Title: ZMO1387 Two component transcriptional regulator, winged helix family in Zymomonas mobilis

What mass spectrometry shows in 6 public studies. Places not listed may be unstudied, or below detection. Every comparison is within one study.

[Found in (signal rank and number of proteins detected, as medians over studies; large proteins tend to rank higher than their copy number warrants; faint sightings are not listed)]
• cultured cells | no. 750 of 1500 (6 studies, 550 to 960)

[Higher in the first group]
• Zymomonas mobilis ZM4 cultures in minimal glucose medium | oxygen exposure for 120 min vs anaerobic time zero | 1.9x (n=3)
• cell pellets of Zymomonas mobilis ZM4 expressing Caulobacter crescentus glycosyl hydrolase GH3 | cellobiose-adapted growth vs glucose growth | 2.4x (n=3)
• cell pellets of Zymomonas mobilis ZM4 expressing Caulobacter crescentus glycosyl hydrolase GH3 | sucrose-adapted growth vs glucose growth | 1.7x (n=3)
• Zymomonas mobilis ZM4 cells grown in rich medium with glucose | aerobic vs anaerobic growth, rich medium, stationary phase | 1.6x (n=3)
• Zymomonas mobilis ZM4 cells grown in minimal medium with glucose vs Zymomonas mobilis ZM4 cells grown in rich medium with glucose | minimal vs rich medium, anaerobic, growth phase | 1.6x (n=3)
• Zymomonas mobilis ZM4 cells grown in minimal medium with glucose vs Zymomonas mobilis ZM4 cells grown in rich medium with glucose | minimal vs rich medium, anaerobic, stationary phase | 1.6x (n=3)
• Zymomonas mobilis ZM4 cultures grown anaerobically | 0.3 M ethanol vs untreated minimal medium | 1.9x (n=3)
• Zymomonas mobilis ZM4 cultures grown anaerobically | 0.6 M ethanol vs untreated minimal medium | 1.7x (n=3)
• Zymomonas mobilis ZM4 cultures grown anaerobically | 0.8 M ethanol vs untreated minimal medium | 1.7x (n=3)
• Zymomonas mobilis ZM4 cultures grown anaerobically | 0.1 M isobutanol vs untreated minimal medium | 1.6x (n=4)

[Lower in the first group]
• Zymomonas mobilis ZM4 cultures grown anaerobically | 100% hydrolysate vs minimal medium | 2.7x (n=3)